== ATP-dependent RNA helicase (PF3D7_1419100) in Plasmodium falciparum ==

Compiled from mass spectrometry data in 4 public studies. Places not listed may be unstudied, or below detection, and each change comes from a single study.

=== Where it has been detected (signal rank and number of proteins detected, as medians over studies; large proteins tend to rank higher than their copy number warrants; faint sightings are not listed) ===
  cultured cells (Plasmodium falciparum with Homo sapiens)  no. 1400 of 2500 (1 study)
  cultured cells  no. 1800 of 3500 (1 study)
  asexual blood stage (Plasmodium falciparum with Homo sapiens)  no. 2300 of 5900 (1 study)
  gametocytes  no. 2100 of 4300 (1 study)

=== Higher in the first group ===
  GID2 knockout vs wild type — Plasmodium falciparum parasites in cultured human red blood cells, whole cell lysate — 2-fold (n=5)